# Caenorhabditis elegans ppm-1.A – Protein phosphatase ppm-1.A

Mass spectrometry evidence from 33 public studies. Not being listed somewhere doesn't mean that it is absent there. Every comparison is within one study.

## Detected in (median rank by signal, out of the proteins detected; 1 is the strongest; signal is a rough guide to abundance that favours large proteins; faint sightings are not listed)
gravid adult — #450 of 3400 (1 study)
embryo — #390 of 1900 (1 study)
whole animal — #600 of 4300 (5 studies, 300 to 850)
young adult — #670 of 4900 (3 studies, 590 to 1200)
larva — #610 of 3300 (1 study)
whole body — #840 of 4900 (10 studies, middle half 730 to 1200)
dauer larva — #750 of 3100 (1 study)
L4 larva — #880 of 3800 (2 studies, 620 to 1100)
whole organism — #930 of 4100 (6 studies, 500 to 1300)
gonad — #1100 of 2500 (1 study)
whole worm — #910 of 1400 (1 study)
intestine — #1200 of 2100 (1 study)
adult worm — #1200 of 2100 (1 study)

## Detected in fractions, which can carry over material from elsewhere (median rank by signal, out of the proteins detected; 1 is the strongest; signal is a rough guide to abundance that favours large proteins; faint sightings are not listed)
whole-animal lysate, soluble fraction — #240 of 4000 (1 study)
whole animal, insoluble fraction — #940 of 3900 (1 study)
whole animal, polysomes — #860 of 2900 (1 study)

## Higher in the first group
adult day 10 vs adult day 1 [single whole adult Caenorhabditis elegans worms]: 1.6-fold (n=10)
adult day 5 vs adult day 1 [single whole adult Caenorhabditis elegans worms]: 1.7-fold (n=11)
added Sip1 vs no added chaperone [insoluble fraction of lysate from non-synchronized hsp-17 deletion Caenorhabditis elegans heated at 37 °C]: 1.5-fold (n=4)

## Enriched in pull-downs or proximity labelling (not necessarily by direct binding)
anti-Lys48-linked polyubiquitin IP vs anti-FLAG control IP [immunoprecipitates from wild-type Caenorhabditis elegans at day 5 of adulthood]: quantified only in K48 polyUb IP (n=3)

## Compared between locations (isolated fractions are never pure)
gonad vs intestine [Caenorhabditis elegans]: 8.2-fold higher (n=3)